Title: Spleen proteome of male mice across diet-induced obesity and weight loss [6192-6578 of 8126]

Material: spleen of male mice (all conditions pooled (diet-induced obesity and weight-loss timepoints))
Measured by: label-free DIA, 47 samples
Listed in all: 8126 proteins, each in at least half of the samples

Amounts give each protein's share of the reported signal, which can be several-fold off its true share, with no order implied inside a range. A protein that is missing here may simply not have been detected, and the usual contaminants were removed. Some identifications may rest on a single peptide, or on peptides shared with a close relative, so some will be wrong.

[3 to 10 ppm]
Phospholipid-transporting ATPase ABCA3 (Abca3); 1-acylglycerol-3-phosphate O-acyltransferase ABHD5 (Abhd5); Tyrosine-protein kinase ABL1 (Abl1); Acyl-CoA-binding domain-containing protein 6 (Acbd6); Fatty acid CoA ligase Acsl3 (Acsl3); Actin-related protein 5 (Actr5); tRNA-specific adenosine deaminase 1 (Adat1); Arf-GAP with GTPase, ANK repeat and PH domain-containing protein 3 (Agap3); Anterior gradient protein 2 homolog (Agr2); Type-1 angiotensin II receptor-associated protein (Agtrap); RAC-gamma serine/threonine-protein kinase (Akt3); Retinaldehyde dehydrogenase 3 (Aldh1a3); Alkaline phosphatase, tissue-nonspecific isozyme (Alpl); Ankyrin repeat and IBR domain-containing protein 1 (Ankib1); Ankyrin repeat domain-containing protein 10 (Ankrd10); Ankyrin repeat domain-containing protein 49 (Ankrd49); Ankyrin repeat and SAM domain-containing protein 1A (Anks1a); AP-4 complex subunit beta-1 (Ap4b1); AP-5 complex subunit zeta-1 (Ap5z1).
Apolipoprotein D (Apod); Amyloid-beta precursor protein (App); ADP-ribosylation factor-like protein 15 (Arl15); Armadillo repeat-containing protein 6 (Armc6); Armadillo-like helical domain-containing protein 3 (Armh3); Arylsulfatase K (Arsk); Cysteine protease ATG4A (Atg4a); Sodium/potassium-transporting ATPase subunit beta-2 (Atp1b2); Probable phospholipid-transporting ATPase IIB (Atp9b); Beta-1,3-galactosyltransferase 6 (B3galt6); Bcl2-associated agonist of cell death (Bad); BAG family molecular chaperone regulator 2 (Bag2); BAG family molecular chaperone regulator 4 (Bag4); Protein BANP (Banp); Bcl-2-like protein 11 (Bcl2l11); Biogenesis of lysosome-related organelles complex 1 subunit 4 (Bloc1s4); Bcl-2-related ovarian killer protein (Bok); Integrator complex assembly factor BRAT1 (Brat1); C1GALT1-specific chaperone 1 (C1galt1c1).
Complement C1q tumor necrosis factor-related protein 7 (C1qtnf7); C2 domain-containing protein 5 (C2cd5); C4b-binding protein (C4bpa); Complement component C8 beta chain (C8b); Voltage-dependent T-type calcium channel subunit alpha-1H (Cacna1h); Soluble calcium-activated nucleotidase 1 (Cant1); Adenylyl cyclase-associated protein 2 (Cap2); Capping protein, Arp2/3 and myosin-I linker protein 2 (Carmil2); Protein CASC3 (Casc3); Protein CBFA2T3 (Cbfa2t3); E3 ubiquitin-protein ligase Hakai (Cbll1); Chromobox protein homolog 8 (Cbx8); Coiled-coil domain-containing protein 117 (Ccdc117); Coiled-coil domain-containing protein 43 (Ccdc43); Coiled-coil domain-containing protein 91 (Ccdc91); Cyclin-Y (Ccny); Tumor necrosis factor receptor superfamily member 5 (Cd40); T-lymphocyte activation antigen CD86 (Cd86); Anaphase-promoting complex subunit CDC26 (Cdc26).
Cdc42 effector protein 1 (Cdc42ep1); Cell division control protein 45 homolog (Cdc45); CDAN1-interacting nuclease 1 (Cdin1); Threonylcarbamoyladenosine tRNA methylthiotransferase (Cdkal1); Cell adhesion molecule CEACAM1 (Ceacam1); Centrosomal protein of 135 kDa (Cep135); Centrosomal protein of 41 kDa (Cep41); Centrosomal protein of 76 kDa (Cep76); Chromatin assembly factor 1 subunit B (Chaf1b); Serine/threonine-protein kinase Chk1 (Chek1); Charged multivesicular body protein 5 (Chmp5); CKLF-like MARVEL transmembrane domain-containing protein 4 (Cmtm4); Centriolin (Cntrl); Coilin (Coil); Collagen alpha-1(XXVIII) chain (Col28a1); Collagen alpha-1(III) chain (Col3a1); Coatomer subunit zeta-2 (Copz2); Carboxypeptidase N catalytic chain (Cpn1); Cytokine receptor-like factor 2 (Crlf2).
Beta-crystallin B2 (Crybb2); Cytoplasmic tRNA 2-thiolation protein 1 (Ctu1); C-X-C chemokine receptor type 2 (Cxcr2); Cytohesin-2 (Cyth2); DALR anticodon-binding domain-containing protein 3 (Dalrd3); DDB1- and CUL4-associated factor 11 (Dcaf11); DNA damage-binding protein 2 (Ddb2); Aromatic-L-amino-acid decarboxylase (Ddc); ATP-dependent DNA helicase DDX11 (Ddx11); Probable ATP-dependent RNA helicase DDX49 (Ddx49); DENN domain-containing protein 1A (Dennd1a); DENN domain-containing protein 1B (Dennd1b); GATOR1 complex protein DEPDC5 (Depdc5); Probable ATP-dependent RNA helicase DHX34 (Dhx34); Disks large homolog 3 (Dlg3); Deoxyribonuclease gamma (Dnase1l3); Dynamin-1 (Dnm1); Dipeptidase 1 (Dpep1); Dystrobrevin alpha (Dtna).
Protein ecdysoneless homolog (Ecd); Histone-lysine N-methyltransferase EHMT2 (Ehmt2); ETS domain-containing protein Elk-3 (Elk3); Histone acetyltransferase p300 (Ep300); DNA excision repair protein ERCC-5 (Ercc5); DNA excision repair protein ERCC-6-like (Ercc6l); Transcriptional regulator ERG (Erg); Histone-lysine N-methyltransferase EZH1 (Ezh1); Histone-lysine N-methyltransferase EZH2 (Ezh2); Proteinase-activated receptor 3 (F2rl2); Tissue factor (F3); 40-kDa huntingtin-associated protein (F8a1); Protein FAM118A (Fam118a); Phenylalanine--tRNA ligase, mitochondrial (Fars2); Tumor necrosis factor receptor superfamily member 6 (Fas); F-box only protein 28 (Fbxo28); F-box only protein 38 (Fbxo38); F-BAR domain only protein 1 (Fcho1); L-fucose kinase (Fcsk).
FERRY endosomal RAB5 effector complex subunit 3 (Ferry3); Fructosamine-3-kinase (Fn3k); Glutamate carboxypeptidase 2 (Folh1); Forkhead box protein J3 (Foxj3); 40S small subunit processome assembly factor 1 (Fsaf1); Plasma alpha-L-fucosidase (Fuca2); GDP-fucose protein O-fucosyltransferase 4 (Fut11); Fizzy-related protein homolog (Fzr1); Polypeptide N-acetylgalactosaminyltransferase 3 (Galnt3); Ganglioside-induced differentiation-associated protein 2 (Gdap2); Gem-associated protein 2 (Gemin2); Vitamin K-dependent gamma-carboxylase (Ggcx); DNA replication complex GINS protein PSF2 (Gins2); DNA replication complex GINS protein PSF3 (Gins3); DNA replication complex GINS protein SLD5 (Gins4); Golgin subfamily A member 1 (Golga1); Golgi membrane protein 1 (Golm1); Golgi reassembly-stacking protein 1 (Gorasp1); G patch domain-containing protein 1 (Gpatch1).
Glypican-4 (Gpc4); Transmembrane glycoprotein NMB (Gpnmb); GRAM domain-containing protein 4 (Gramd4); Progranulin (Grn); Histone H1t (H1-6); Histone H2A type 2-C (H2ac20/Hist2h2aa1); HAUS augmin-like complex subunit 1 (Haus1); Haloacid dehalogenase-like hydrolase domain-containing protein 3 (Hdhd3); Hypoxia-inducible factor 1-alpha inhibitor (Hif1an); HIRA-interacting protein 3 (Hirip3); Homeobox-containing protein 1 (Hmbox1); BLOC-3 complex member HPS4 (Hps4); Heparan sulfate 2-O-sulfotransferase 1 (Hs2st1); Heparan-sulfate 6-O-sulfotransferase 2 (Hs6st2); HSPB1-associated protein 1 (Hspbap1); Serine protease HTRA1 (Htra1); Inhibitor of Bruton tyrosine kinase (Ibtk); Immunoglobulin superfamily member 6 (Igsf6); Zinc finger protein Helios (Ikzf2).
Interleukin-4 receptor subunit alpha (Il4r); Inner centromere protein (Incenp); Phosphatidylinositol 3,4,5-trisphosphate 5-phosphatase 2 (Inppl1); Integrator complex subunit 14 (Ints14); Integrator complex subunit 15 (Ints15); Importin-8 (Ipo8); Integrin alpha-7 (Itga7); Integral membrane protein 2C (Itm2c); Josephin-2 (Josd2); Transcription factor JunB (Junb); Katanin p80 WD40 repeat-containing subunit B1 (Katnb1); Lysine-specific demethylase 6A (Kdm6a); Kinesin-like protein KIF15 (Kif15); Krueppel-like factor 11 (Klf11); Kelch-like protein 22 (Klhl22); Kelch-like protein 36 (Klhl36); Histone-lysine N-methyltransferase 2B (Kmt2b); Histone-lysine N-methyltransferase KMT5C (Kmt5c); Keratin, type I cytoskeletal 20 (Krt20).
Kinase suppressor of Ras 1 (Ksr1); Neural cell adhesion molecule L1 (L1cam); Ligand-dependent nuclear receptor corepressor-like protein (Lcorl); Leukocyte receptor cluster member 1 homolog (Leng1); Leukemia inhibitory factor receptor (Lifr); Lysosomal cobalamin transport escort protein LMBD1 (Lmbrd1); Leucine-rich repeat serine/threonine-protein kinase 1 (Lrrk1); Leucine zipper protein 1 (Luzp1); Dual specificity mitogen-activated protein kinase kinase 7 (Map2k7); Mitogen-activated protein kinase kinase kinase 3 (Map3k3); MAPK-interacting and spindle-stabilizing protein-like (Mapk1ip1l); Mitogen-activated protein kinase 8 (Mapk8); MAP kinase-activated protein kinase 3 (Mapkapk3); Meiosis regulator and mRNA stability factor 1 (Marf1); Microtubule-associated serine/threonine-protein kinase 4 (Mast4); Matrilin-2 (Matn2); Metallo-beta-lactamase domain-containing protein 1 (Mblac1); Acyl-coenzyme A thioesterase MBLAC2 (Mblac2); Muscleblind-like protein 2 (Mbnl2).
Germinal-center associated nuclear protein (Mcm3ap); Mediator of RNA polymerase II transcription subunit 12 (Med12); Mediator of RNA polymerase II transcription subunit 4 (Med4); tRNA N(3)-cytidine methyltransferase METTL2 (Mettl2); MICAL-like protein 1 (Micall1); MIF4G domain-containing protein (Mif4gd); Ubiquitin carboxyl-terminal hydrolase MINDY-2 (Mindy2); Protein MIS12 homolog (Mis12); MOB kinase activator 1A (Mob1a); Vacuolar fusion protein MON1 homolog B (Mon1b); M-phase phosphoprotein 8 (Mphosph8); rRNA methyltransferase 2, mitochondrial (Mrm2); Large ribosomal subunit protein mL42 (Mrpl42); Large ribosomal subunit protein mL52 (Mrpl52); Major urinary protein 20 (Mup20); N-alpha-acetyltransferase 38, NatC auxiliary subunit (Naa38); Neurobeachin (Nbea); Nuclear receptor coactivator 2 (Ncoa2); Nucleolus and neural progenitor protein (Nepro).
Sialidase-3 (Neu3); Nuclear factor 1 B-type (Nfib); Tumor necrosis factor receptor superfamily member 16 (Ngfr); Nucleoside diphosphate kinase, mitochondrial (Nme4); Nucleoside diphosphate kinase homolog 7 (Nme7); Nucleolar protein 8 (Nol8); Nostrin (Nostrin); Nuclear receptor subfamily 2 group C member 1 (Nr2c1); COUP transcription factor 2 (Nr2f2); Neuropilin-1 (Nrp1); Nuclear speckle splicing regulatory protein 1 (Nsrp1); 28S rRNA (cytosine-C(5))-methyltransferase (Nsun5); tRNA (cytosine(72)-C(5))-methyltransferase NSUN6 (Nsun6); Protein N-terminal glutamine amidohydrolase (Ntaq1); Nucleotide triphosphate diphosphatase NUDT15 (Nudt15); 2'-5'-oligoadenylate synthase-like protein 1 (Oasl1); Origin recognition complex subunit 1 (Orc1); Origin recognition complex subunit 2 (Orc2); Origin recognition complex subunit 3 (Orc3).
Origin recognition complex subunit 4 (Orc4); OTU domain-containing protein 7B (Otud7b); Ig kappa chain V-II region 2S1.3 (P01629); Pantothenate kinase 1 (Pank1); PCNA-associated factor (Pclaf); 3',5'-cyclic-AMP phosphodiesterase 4D (Pde4d); Phosphorylase b kinase regulatory subunit beta (Phkb); GPI alpha-1,2-mannosyltransferase 3 (Pigb); Phosphatidylinositol N-acetylglucosaminyltransferase subunit Q (Pigq); 1-phosphatidylinositol 3-phosphate 5-kinase (Pikfyve); Platelet-activating factor acetylhydrolase (Pla2g7); Secretory phospholipase A2 receptor (Pla2r1); Inactive phospholipase C-like protein 1 (Plcl1); Pleckstrin homology domain-containing family F member 1 (Plekhf1); Pleckstrin homology domain-containing family M member 1 (Plekhm1); Phospholipid scramblase 4 (Plscr4); Plexin domain-containing protein 2 (Plxdc2); Plexin-A2 (Plxna2); Patatin-like phospholipase domain-containing protein 2 (Pnpla2).
Calcium-independent phospholipase A2-gamma (Pnpla8); POC1 centriolar protein homolog B (Poc1b); Centrosomal protein POC5 (Poc5); DNA polymerase epsilon subunit 4 (Pole4); DNA-directed RNA polymerase I subunit RPA34 (Polr1g); Protection of telomeres protein 1 (Pot1); Protein kinase C epsilon type (Prkce); Protein arginine N-methyltransferase 6 (Prmt6); Proline dehydrogenase 1, mitochondrial (Prodh); Uncharacterized protein C1orf50 homolog (Q5EBG8); Uncharacterized protein C19orf47 homolog (Q8R3Y5); Uncharacterized protein C9orf40 homolog (Q8VCE4); UPF0690 protein C1orf52 homolog (Q9CWU4); Sulfhydryl oxidase 2 (Qsox2); Ras-related protein Rab-28 (Rab28); Ras-related protein Rab-39A (Rab39a); Ras-related protein Rab-3A (Rab3a); Retinoic acid-induced protein 1 (Rai1); RAS guanyl-releasing protein 1 (Rasgrp1).
RNA-binding motif, single-stranded-interacting protein 2 (Rbms2); Roquin-1 (Rc3h1); Retinol dehydrogenase 13 (Rdh13); GTP-binding protein REM 1 (Rem1); Required for excision 1-B domain-containing protein (Rex1bd); Inactive rhomboid protein 2 (Rhbdf2); Rho family-interacting cell polarization regulator 1 (Ripor1); E3 ubiquitin-protein ligase RNF14 (Rnf14); RNA-binding region-containing protein 3 (Rnpc3); Ribonuclease P protein subunit p14 (Rpp14); Pseudouridylate synthase RPUSD4, mitochondrial (Rpusd4); Run domain Beclin-1-interacting and cysteine-rich domain-containing protein (Rubcn); Ryanodine receptor 3 (Ryr3); Protein S100-A1 (S100a1); Sterile alpha motif domain-containing protein 1 (Samd1); Secretory carrier-associated membrane protein 5 (Scamp5); Sodium channel modifier 1 (Scnm1); Vesicle-trafficking protein SEC22a (Sec22a); Sentrin-specific protease 1 (Senp1).
Septin-5 (Septin5); Serine hydrolase-like protein (Serhl); Serine incorporator 1 (Serinc1); Serine protease inhibitor A3G (Serpina3g); Serpin B8 (Serpinb8); Pigment epithelium-derived factor (Serpinf1); Histone-lysine N-methyltransferase SETDB1 (Setdb1); SH3 and PX domain-containing protein 2B (Sh3pxd2b); SH3KBP1-binding protein 1 (Shkbp1); SID1 transmembrane family member 1 (Sidt1); Serine/threonine-protein kinase SIK3 (Sik3); NAD-dependent protein deacylase sirtuin-6 (Sirt6); Src-like-adapter (Sla); Solute carrier family 15 member 3 (Slc15a3); Mitochondrial glutathione transporter SLC25A40 (Slc25a40); Long-chain fatty acid transport protein 3 (Slc27a3); Zinc transporter 6 (Slc30a6); Nucleotide sugar transporter SLC35D1 (Slc35d1); Solute carrier family 35 member E1 (Slc35e1).
Sodium/hydrogen exchanger 9 (Slc9a9); Mothers against decapentaplegic homolog 1 (Smad1); Mothers against decapentaplegic homolog 4 (Smad4); SWI/SNF-related matrix-associated actin-dependent regulator of chromatin subfamily D member 1 (Smarcd1); Histone-lysine N-methyltransferase SMYD3 (Smyd3); Sorting nexin-7 (Snx7); Son of sevenless homolog 2 (Sos2); Cytospin-A (Specc1l); Spatacsin (Spg11); Signal peptide peptidase-like 2B (Sppl2b); Protein phosphatase Slingshot homolog 1 (Ssh1); Lactosylceramide alpha-2,3-sialyltransferase (St3gal5); StAR-related lipid transfer protein 7, mitochondrial (Stard7); Metalloreductase STEAP4 (Steap4); Serine/threonine-protein kinase 11-interacting protein (Stk11ip); Synaptogyrin-3 (Syngr3); Synergin gamma (Synrg); Transcriptional adapter 1 (Tada1); Transcription initiation factor TFIID subunit 9 (Taf9).
TRAF family member-associated NF-kappa-B activator (Tank); Serine/threonine-protein kinase TAO2 (Taok2); RISC-loading complex subunit TARBP2 (Tarbp2); Threonine--tRNA ligase 2, cytoplasmic (Tars3); TBC1 domain family member 24 (Tbc1d24); T-box transcription factor TBX21 (Tbx21); Ribosome quality control complex subunit TCF25 (Tcf25); Telomere length regulation protein TEL2 homolog (Telo2); Calcineurin B homologous protein 3 (Tesc); U6 snRNA (guanine-N(2))-methyltransferase THUMPD2 (Thumpd2); Thymidine kinase 2, mitochondrial (Tk2); Transmembrane and coiled-coil domains protein 2 (Tmcc2); Transmembrane and coiled-coil domain protein 3 (Tmcc3); Transmembrane protein 131-like (Tmem131l); Transmembrane protein 135 (Tmem135); Endosomal/lysosomal proton channel TMEM175 (Tmem175); Transmembrane protein 222 (Tmem222); Membralin (Tmem259); Protein O-mannosyl-transferase TMEM260 (Tmem260).
Transmembrane protein 70, mitochondrial (Tmem70); TATA element modulatory factor (Tmf1); TNFAIP3-interacting protein 2 (Tnip2); Activated CDC42 kinase 1 (Tnk2); Two pore calcium channel protein 1 (Tpcn1); Trafficking regulator of GLUT4 1 (Trarg1); tRNA dimethylallyltransferase (Trit1); Probable tRNA (uracil-O(2)-)-methyltransferase (Trmt44); Transient receptor potential cation channel subfamily M member 2 (Trpm2); Pseudouridylate synthase TRUB1 (Trub1); Tetraspanin-33 (Tspan33); Tetratricopeptide repeat protein 28 (Ttc28); TELO2-interacting protein 1 homolog (Tti1); Thioredoxin-like protein 4B (Txnl4b); tRNA wybutosine-synthesizing protein 5 (Tyw5); Ubiquitin-associated protein 1 (Ubap1); Ubiquitin-conjugating enzyme E2 S (Ube2s); E3 ubiquitin-protein ligase UBR3 (Ubr3); Ubiquinol-cytochrome c reductase complex assembly factor 2 (Uqcc2).
Cytochrome b-c1 complex subunit 6, mitochondrial (Uqcrh); Nucleolar pre-ribosomal-associated protein 1 (Urb1); Unconventional prefoldin RPB5 interactor (Uri1); Upstream stimulatory factor 1 (Usf1); Ubiquitin carboxyl-terminal hydrolase 30 (Usp30); rRNA-processing protein UTP23 homolog (Utp23); Protein UXT (Uxt); WW domain-containing adapter protein with coiled-coil (Wac); WW domain-binding protein 4 (Wbp4); WD repeat and FYVE domain-containing protein 2 (Wdfy2); GATOR2 complex protein WDR24 (Wdr24); Wolframin (Wfs1); WD repeat domain phosphoinositide-interacting protein 1 (Wipi1); Protein YIPF6 (Yipf6); Zinc finger and BTB domain-containing protein 14 (Zbtb14); Palmitoyltransferase ZDHHC21 (Zdhhc21); Protein zer-1 homolog (Zer1); Zinc finger protein 62 (Zfp62); Zinc finger X-chromosomal protein (Zfx).
Zinc finger CCCH-type with G patch domain-containing protein (Zgpat); Zinc finger protein 143 (Znf143); Zinc finger protein 148 (Znf148); Zinc finger protein 24 (Znf24); Zinc finger protein 318 (Znf318); Zinc finger protein 385A (Znf385a); Zinc finger protein 740 (Znf740).